Title: Bos taurus PYGB – Glycogen phosphorylase, brain form

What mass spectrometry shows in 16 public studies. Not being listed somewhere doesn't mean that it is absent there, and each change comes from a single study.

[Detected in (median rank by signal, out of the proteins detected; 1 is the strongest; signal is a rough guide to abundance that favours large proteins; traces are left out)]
arcuate nucleus | #62 of 4300 (1 study)
submandibular gland | #71 of 3100 (1 study)
cerebral cortex | #46 of 1200 (1 study)
anterior pituitary | #150 of 3800 (1 study)
vitreous humor | #350 of 1200 (1 study)
peripheral blood lymphocytes | #530 of 1900 (1 study)
kidney | #980 of 5200 (1 study)
rumen epithelium | #1100 of 3000 (1 study)
testis | #1400 of 4400 (1 study)
milk somatic cells | #860 of 1500 (1 study)
granulosa cells | #2000 of 4100 (1 study)
MDBK cells | #1800 of 3100 (1 study)
MDBK cells (Bos taurus with Caprine alphaherpesvirus 1) | #1900 of 3100 (1 study)
myoblasts | #3200 of 4800 (1 study)

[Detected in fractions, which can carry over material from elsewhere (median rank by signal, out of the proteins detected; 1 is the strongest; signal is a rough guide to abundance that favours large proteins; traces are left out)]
fetal bovine serum, small extracellular vesicles | #94 of 800 (1 study)
vitreous humor, extracellular vesicles | #120 of 970 (1 study)
lens cortex, insoluble fraction | #190 of 1200 (1 study)
heart, mitochondria | #900 of 3500 (1 study)

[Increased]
small extracellular vesicles isolated by ultracentrifugation from foetal bovine serum | heat inactivation after EV depletion vs heat inactivation before EV depletion | 2.4x (n=3)
primary bovine myoblast lines derived from skeletal muscle and expanded in culture | conventional differentiation medium vs undifferentiated myoblasts in myoblast medium | 1.8x (n=2)

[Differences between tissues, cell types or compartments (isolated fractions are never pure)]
insoluble fraction of lens cortex fiber cells from bovine lenses | outer cortex region 2 vs inner cortex | 2.7x higher (n=4)